PP_1504, Pilin assembly protein, Pseudomonas putida

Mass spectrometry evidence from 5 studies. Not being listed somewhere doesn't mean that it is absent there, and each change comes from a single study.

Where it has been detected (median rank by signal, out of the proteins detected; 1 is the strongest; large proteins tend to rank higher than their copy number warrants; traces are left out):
- cultured cells — no. 1400 of 2000 (4 studies, 1300 to 2000)

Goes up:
- Pseudomonas putida KT2440 engineered strain 2595; 24 h vs 8 h in deepwell plates: 2.9× (n=3)
- Pseudomonas putida KT2440 engineered strain 2595; 48 h vs 8 h in deepwell plates: 3.3× (n=3)
- Pseudomonas putida KT2440 engineered strain 2595; 48 h vs 8 h in tubes: 4.1× (n=3)